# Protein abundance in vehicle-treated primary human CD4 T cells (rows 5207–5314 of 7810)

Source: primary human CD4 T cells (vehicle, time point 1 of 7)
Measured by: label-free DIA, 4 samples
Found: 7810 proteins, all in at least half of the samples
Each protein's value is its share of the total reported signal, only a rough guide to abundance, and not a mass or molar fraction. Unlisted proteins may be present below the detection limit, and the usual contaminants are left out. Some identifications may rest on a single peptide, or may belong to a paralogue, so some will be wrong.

{"Rank": 5207, "Gene": "GPR171", "Protein id": "O14626", "Protein": "G-protein coupled receptor 171", "Amount (ppm)": 9.9}
{"Rank": 5208, "Gene": "TRBV28", "Protein id": "A0A5B6", "Protein": "T cell receptor beta variable 28", "Amount (ppm)": 9.9}
{"Rank": 5209, "Gene": "VPS13A", "Protein id": "Q96RL7", "Protein": "Intermembrane lipid transfer protein VPS13A", "Amount (ppm)": 9.9}
{"Rank": 5210, "Gene": "FAM111A", "Protein id": "Q96PZ2", "Protein": "Serine protease FAM111A", "Amount (ppm)": 9.9}
{"Rank": 5211, "Gene": "MCAT", "Protein id": "Q8IVS2", "Protein": "Malonyl-CoA-acyl carrier protein transacylase, mitochondrial", "Amount (ppm)": 9.9}
{"Rank": 5212, "Gene": "DPH5", "Protein id": "Q9H2P9", "Protein": "Diphthine methyl ester synthase", "Amount (ppm)": 9.9}
{"Rank": 5213, "Gene": "WDR54", "Protein id": "Q9H977", "Protein": "WD repeat-containing protein 54", "Amount (ppm)": 9.9}
{"Rank": 5214, "Gene": "TAX1BP3", "Protein id": "O14907", "Protein": "Tax1-binding protein 3", "Amount (ppm)": 9.9}
{"Rank": 5215, "Gene": "SVIL", "Protein id": "O95425", "Protein": "Supervillin", "Amount (ppm)": 9.9}
{"Rank": 5216, "Gene": "PANK3", "Protein id": "Q9H999", "Protein": "Pantothenate kinase 3", "Amount (ppm)": 9.9}
{"Rank": 5217, "Gene": "NAGLU", "Protein id": "P54802", "Protein": "Alpha-N-acetylglucosaminidase", "Amount (ppm)": 9.9}
{"Rank": 5218, "Gene": "DPP8", "Protein id": "Q6V1X1", "Protein": "Dipeptidyl peptidase 8", "Amount (ppm)": 9.8}
{"Rank": 5219, "Gene": "D2HGDH", "Protein id": "Q8N465", "Protein": "D-2-hydroxyglutarate dehydrogenase, mitochondrial", "Amount (ppm)": 9.8}
{"Rank": 5220, "Gene": "CAAP1", "Protein id": "Q9H8G2", "Protein": "Caspase activity and apoptosis inhibitor 1", "Amount (ppm)": 9.8}
{"Rank": 5221, "Gene": "MT-ND1", "Protein id": "P03886", "Protein": "NADH-ubiquinone oxidoreductase chain 1", "Amount (ppm)": 9.8}
{"Rank": 5222, "Gene": "KIAA1671", "Protein id": "Q9BY89", "Protein": "Uncharacterized protein KIAA1671", "Amount (ppm)": 9.8}
{"Rank": 5223, "Gene": "MELK", "Protein id": "Q14680", "Protein": "Maternal embryonic leucine zipper kinase", "Amount (ppm)": 9.8}
{"Rank": 5224, "Gene": "UBL7", "Protein id": "Q96S82", "Protein": "Ubiquitin-like protein 7", "Amount (ppm)": 9.8}
{"Rank": 5225, "Gene": "MICOS13", "Protein id": "Q5XKP0", "Protein": "MICOS complex subunit MIC13", "Amount (ppm)": 9.8}
{"Rank": 5226, "Gene": "EPS8L2", "Protein id": "Q9H6S3", "Protein": "Epidermal growth factor receptor kinase substrate 8-like protein 2", "Amount (ppm)": 9.8}
{"Rank": 5227, "Gene": "LAMTOR5", "Protein id": "O43504", "Protein": "Ragulator complex protein LAMTOR5", "Amount (ppm)": 9.8}
{"Rank": 5228, "Gene": "ULK3", "Protein id": "Q6PHR2", "Protein": "Serine/threonine-protein kinase ULK3", "Amount (ppm)": 9.8}
{"Rank": 5229, "Gene": "COL20A1", "Protein id": "Q9P218", "Protein": "Collagen alpha-1(XX) chain", "Amount (ppm)": 9.8}
{"Rank": 5230, "Gene": "ING1", "Protein id": "Q9UK53", "Protein": "Inhibitor of growth protein 1", "Amount (ppm)": 9.8}
{"Rank": 5231, "Gene": "TPK1", "Protein id": "Q9H3S4", "Protein": "Thiamine pyrophosphokinase 1", "Amount (ppm)": 9.8}
{"Rank": 5232, "Gene": "PHKG2", "Protein id": "P15735", "Protein": "Phosphorylase b kinase gamma catalytic chain, liver/testis isoform", "Amount (ppm)": 9.8}
{"Rank": 5233, "Gene": "RNF167", "Protein id": "Q9H6Y7", "Protein": "E3 ubiquitin-protein ligase RNF167", "Amount (ppm)": 9.8}
{"Rank": 5234, "Gene": "ATP5MJ", "Protein id": "P56378", "Protein": "ATP synthase F(0) complex subunit j, mitochondrial", "Amount (ppm)": 9.8}
{"Rank": 5235, "Gene": "AGPAT4", "Protein id": "Q9NRZ5", "Protein": "1-acyl-sn-glycerol-3-phosphate acyltransferase delta", "Amount (ppm)": 9.8}
{"Rank": 5236, "Gene": "SMC6", "Protein id": "Q96SB8", "Protein": "Structural maintenance of chromosomes protein 6", "Amount (ppm)": 9.8}
{"Rank": 5237, "Gene": "BRF1", "Protein id": "Q92994", "Protein": "Transcription factor IIIB 90 kDa subunit", "Amount (ppm)": 9.8}
{"Rank": 5238, "Gene": "EIF4ENIF1", "Protein id": "Q9NRA8", "Protein": "Eukaryotic translation initiation factor 4E transporter", "Amount (ppm)": 9.8}
{"Rank": 5239, "Gene": "ERG28", "Protein id": "Q9UKR5", "Protein": "Ergosterol biosynthetic protein 28 homolog", "Amount (ppm)": 9.7}
{"Rank": 5240, "Gene": "PLA2G15", "Protein id": "Q8NCC3", "Protein": "Lysosomal phospholipase A and acyltransferase", "Amount (ppm)": 9.7}
{"Rank": 5241, "Gene": "ODR4", "Protein id": "Q5SWX8", "Protein": "Protein odr-4 homolog", "Amount (ppm)": 9.7}
{"Rank": 5242, "Gene": "MOSPD2", "Protein id": "Q8NHP6", "Protein": "Motile sperm domain-containing protein 2", "Amount (ppm)": 9.7}
{"Rank": 5243, "Gene": "SLAIN1", "Protein id": "Q8ND83", "Protein": "SLAIN motif-containing protein 1", "Amount (ppm)": 9.7}
{"Rank": 5244, "Gene": "EIF4E2", "Protein id": "O60573", "Protein": "Eukaryotic translation initiation factor 4E type 2", "Amount (ppm)": 9.7}
{"Rank": 5245, "Gene": "ANAPC2", "Protein id": "Q9UJX6", "Protein": "Anaphase-promoting complex subunit 2", "Amount (ppm)": 9.7}
{"Rank": 5246, "Gene": "CCNH", "Protein id": "P51946", "Protein": "Cyclin-H", "Amount (ppm)": 9.7}
{"Rank": 5247, "Gene": "RCAN3", "Protein id": "Q9UKA8", "Protein": "Calcipressin-3", "Amount (ppm)": 9.7}
{"Rank": 5248, "Gene": "RAD9A", "Protein id": "Q99638", "Protein": "Cell cycle checkpoint control protein RAD9A", "Amount (ppm)": 9.7}
{"Rank": 5249, "Gene": "HELB", "Protein id": "Q8NG08", "Protein": "DNA helicase B", "Amount (ppm)": 9.7}
{"Rank": 5250, "Gene": "METTL9", "Protein id": "Q9H1A3", "Protein": "Protein-L-histidine N-pros-methyltransferase", "Amount (ppm)": 9.7}
{"Rank": 5251, "Gene": "HIP1", "Protein id": "O00291", "Protein": "Huntingtin-interacting protein 1", "Amount (ppm)": 9.7}
{"Rank": 5252, "Gene": "PDCD7", "Protein id": "Q8N8D1", "Protein": "Programmed cell death protein 7", "Amount (ppm)": 9.7}
{"Rank": 5253, "Gene": "FAM117A", "Protein id": "Q9C073", "Protein": "Protein FAM117A", "Amount (ppm)": 9.7}
{"Rank": 5254, "Gene": "PI4K2A", "Protein id": "Q9BTU6", "Protein": "Phosphatidylinositol 4-kinase type 2-alpha", "Amount (ppm)": 9.7}
{"Rank": 5255, "Gene": "AUP1", "Protein id": "Q9Y679", "Protein": "Lipid droplet-regulating VLDL assembly factor AUP1", "Amount (ppm)": 9.7}
{"Rank": 5256, "Gene": "PDE7A", "Protein id": "Q13946", "Protein": "High affinity 3',5'-cyclic-AMP phosphodiesterase 7A", "Amount (ppm)": 9.7}
{"Rank": 5257, "Gene": "RECQL5", "Protein id": "O94762", "Protein": "ATP-dependent DNA helicase Q5", "Amount (ppm)": 9.7}
{"Rank": 5258, "Gene": "MRPL35", "Protein id": "Q9NZE8", "Protein": "Large ribosomal subunit protein bL35m", "Amount (ppm)": 9.7}
{"Rank": 5259, "Gene": "SYNJ1", "Protein id": "O43426", "Protein": "Synaptojanin-1", "Amount (ppm)": 9.7}
{"Rank": 5260, "Gene": "ZMYND11", "Protein id": "Q15326", "Protein": "Zinc finger MYND domain-containing protein 11", "Amount (ppm)": 9.6}
{"Rank": 5261, "Gene": "SULT1A1", "Protein id": "P50225", "Protein": "Sulfotransferase 1A1", "Amount (ppm)": 9.6}
{"Rank": 5262, "Gene": "NSUN6", "Protein id": "Q8TEA1", "Protein": "tRNA (cytosine(72)-C(5))-methyltransferase NSUN6", "Amount (ppm)": 9.6}
{"Rank": 5263, "Gene": "MAP1LC3B2", "Protein id": "A6NCE7", "Protein": "Microtubule-associated protein 1 light chain 3 beta 2", "Amount (ppm)": 9.6}
{"Rank": 5264, "Gene": "RNF138", "Protein id": "Q8WVD3", "Protein": "E3 ubiquitin-protein ligase RNF138", "Amount (ppm)": 9.6}
{"Rank": 5265, "Gene": "NME7", "Protein id": "Q9Y5B8", "Protein": "Nucleoside diphosphate kinase homolog 7", "Amount (ppm)": 9.6}
{"Rank": 5266, "Gene": "DPH1", "Protein id": "Q9BZG8", "Protein": "2-(3-amino-3-carboxypropyl)histidine synthase subunit 1", "Amount (ppm)": 9.6}
{"Rank": 5267, "Gene": "RGPD1/RGPD2", "Protein id": "P0DJD0", "Protein": "RANBP2-like and GRIP domain-containing protein 1", "Amount (ppm)": 9.6}
{"Rank": 5268, "Gene": "NAGPA", "Protein id": "Q9UK23", "Protein": "N-acetylglucosamine-1-phosphodiester alpha-N-acetylglucosaminidase", "Amount (ppm)": 9.6}
{"Rank": 5269, "Gene": "CNTRL", "Protein id": "Q7Z7A1", "Protein": "Centriolin", "Amount (ppm)": 9.6}
{"Rank": 5270, "Gene": "PDCL", "Protein id": "Q13371", "Protein": "Phosducin-like protein", "Amount (ppm)": 9.6}
{"Rank": 5271, "Gene": "EDEM3", "Protein id": "Q9BZQ6", "Protein": "ER degradation-enhancing alpha-mannosidase-like protein 3", "Amount (ppm)": 9.6}
{"Rank": 5272, "Gene": "SPATS2L", "Protein id": "Q9NUQ6", "Protein": "SPATS2-like protein", "Amount (ppm)": 9.6}
{"Rank": 5273, "Gene": "PLEKHF2", "Protein id": "Q9H8W4", "Protein": "Pleckstrin homology domain-containing family F member 2", "Amount (ppm)": 9.6}
{"Rank": 5274, "Gene": "RBM41", "Protein id": "Q96IZ5", "Protein": "RNA-binding protein 41", "Amount (ppm)": 9.6}
{"Rank": 5275, "Gene": "TSC2", "Protein id": "P49815", "Protein": "Tuberin", "Amount (ppm)": 9.6}
{"Rank": 5276, "Gene": "IL27RA", "Protein id": "Q6UWB1", "Protein": "Interleukin-27 receptor subunit alpha", "Amount (ppm)": 9.6}
{"Rank": 5277, "Gene": "SERPINH1", "Protein id": "P50454", "Protein": "Serpin H1", "Amount (ppm)": 9.6}
{"Rank": 5278, "Gene": "TNKS1BP1", "Protein id": "Q9C0C2", "Protein": "182 kDa tankyrase-1-binding protein", "Amount (ppm)": 9.6}
{"Rank": 5279, "Gene": "DHRS1", "Protein id": "Q96LJ7", "Protein": "Dehydrogenase/reductase SDR family member 1", "Amount (ppm)": 9.5}
{"Rank": 5280, "Gene": "CAMK1D", "Protein id": "Q8IU85", "Protein": "Calcium/calmodulin-dependent protein kinase type 1D", "Amount (ppm)": 9.5}
{"Rank": 5281, "Gene": "CD70", "Protein id": "P32970", "Protein": "CD70 antigen", "Amount (ppm)": 9.5}
{"Rank": 5282, "Gene": "HOMER2", "Protein id": "Q9NSB8", "Protein": "Homer protein homolog 2", "Amount (ppm)": 9.5}
{"Rank": 5283, "Gene": "SLC35F6", "Protein id": "Q8N357", "Protein": "Solute carrier family 35 member F6", "Amount (ppm)": 9.5}
{"Rank": 5284, "Gene": "ZFX", "Protein id": "P17010", "Protein": "Zinc finger X-chromosomal protein", "Amount (ppm)": 9.5}
{"Rank": 5285, "Gene": "SMCR8", "Protein id": "Q8TEV9", "Protein": "Guanine nucleotide exchange protein SMCR8", "Amount (ppm)": 9.5}
{"Rank": 5286, "Gene": "S100PBP", "Protein id": "Q96BU1", "Protein": "S100P-binding protein", "Amount (ppm)": 9.5}
{"Rank": 5287, "Gene": "TAF9", "Protein id": "Q16594", "Protein": "Transcription initiation factor TFIID subunit 9", "Amount (ppm)": 9.5}
{"Rank": 5288, "Gene": "ATPAF2", "Protein id": "Q8N5M1", "Protein": "ATP synthase mitochondrial F1 complex assembly factor 2", "Amount (ppm)": 9.5}
{"Rank": 5289, "Gene": "ARNT", "Protein id": "P27540", "Protein": "Aryl hydrocarbon receptor nuclear translocator", "Amount (ppm)": 9.5}
{"Rank": 5290, "Gene": "FOXJ3", "Protein id": "Q9UPW0", "Protein": "Forkhead box protein J3", "Amount (ppm)": 9.5}
{"Rank": 5291, "Gene": "TUT1", "Protein id": "Q9H6E5", "Protein": "Speckle targeted PIP5K1A-regulated poly(A) polymerase", "Amount (ppm)": 9.5}
{"Rank": 5292, "Gene": "GFER", "Protein id": "P55789", "Protein": "FAD-linked sulfhydryl oxidase ALR", "Amount (ppm)": 9.5}
{"Rank": 5293, "Gene": "NDUFA11", "Protein id": "Q86Y39", "Protein": "NADH dehydrogenase [ubiquinone] 1 alpha subcomplex subunit 11", "Amount (ppm)": 9.5}
{"Rank": 5294, "Gene": "ATP13A3", "Protein id": "Q9H7F0", "Protein": "Polyamine-transporting ATPase 13A3", "Amount (ppm)": 9.5}
{"Rank": 5295, "Gene": "THY1", "Protein id": "P04216", "Protein": "Thy-1 membrane glycoprotein", "Amount (ppm)": 9.5}
{"Rank": 5296, "Gene": "WDR59", "Protein id": "Q6PJI9", "Protein": "GATOR2 complex protein WDR59", "Amount (ppm)": 9.5}
{"Rank": 5297, "Gene": "MB21D2", "Protein id": "Q8IYB1", "Protein": "Nucleotidyltransferase MB21D2", "Amount (ppm)": 9.5}
{"Rank": 5298, "Gene": "NPEPL1", "Protein id": "Q8NDH3", "Protein": "Probable aminopeptidase NPEPL1", "Amount (ppm)": 9.5}
{"Rank": 5299, "Gene": "MADD", "Protein id": "Q8WXG6", "Protein": "MAP kinase-activating death domain protein", "Amount (ppm)": 9.5}
{"Rank": 5300, "Gene": "ABTB3", "Protein id": "A6QL63", "Protein": "Ankyrin repeat- and BTB/POZ domain-containing protein 3", "Amount (ppm)": 9.5}
{"Rank": 5301, "Gene": "ABHD11", "Protein id": "Q8NFV4", "Protein": "sn-1-specific diacylglycerol lipase ABHD11", "Amount (ppm)": 9.5}
{"Rank": 5302, "Gene": "PJA2", "Protein id": "O43164", "Protein": "E3 ubiquitin-protein ligase Praja-2", "Amount (ppm)": 9.5}
{"Rank": 5303, "Gene": "ZNF292", "Protein id": "O60281", "Protein": "Zinc finger protein 292", "Amount (ppm)": 9.5}
{"Rank": 5304, "Gene": "UNK", "Protein id": "Q9C0B0", "Protein": "RING finger protein unkempt homolog", "Amount (ppm)": 9.5}
{"Rank": 5305, "Gene": "TENT4B", "Protein id": "Q8NDF8", "Protein": "Terminal nucleotidyltransferase 4B", "Amount (ppm)": 9.5}
{"Rank": 5306, "Gene": "ZNF143", "Protein id": "P52747", "Protein": "Zinc finger protein 143", "Amount (ppm)": 9.5}
{"Rank": 5307, "Gene": "FBXO38", "Protein id": "Q6PIJ6", "Protein": "F-box only protein 38", "Amount (ppm)": 9.4}
{"Rank": 5308, "Gene": "MTRR", "Protein id": "Q9UBK8", "Protein": "Methionine synthase reductase", "Amount (ppm)": 9.4}
{"Rank": 5309, "Gene": "UBE2J1", "Protein id": "Q9Y385", "Protein": "Ubiquitin-conjugating enzyme E2 J1", "Amount (ppm)": 9.4}
{"Rank": 5310, "Gene": "LAMTOR4", "Protein id": "Q0VGL1", "Protein": "Ragulator complex protein LAMTOR4", "Amount (ppm)": 9.4}
{"Rank": 5311, "Gene": "LDLRAP1", "Protein id": "Q5SW96", "Protein": "Low density lipoprotein receptor adapter protein 1", "Amount (ppm)": 9.4}
{"Rank": 5312, "Gene": "SMG5", "Protein id": "Q9UPR3", "Protein": "Nonsense-mediated mRNA decay factor SMG5", "Amount (ppm)": 9.4}
{"Rank": 5313, "Gene": "FAM111B", "Protein id": "Q6SJ93", "Protein": "Serine protease FAM111B", "Amount (ppm)": 9.4}
{"Rank": 5314, "Gene": "ZC3H12A", "Protein id": "Q5D1E8", "Protein": "Endoribonuclease ZC3H12A", "Amount (ppm)": 9.4}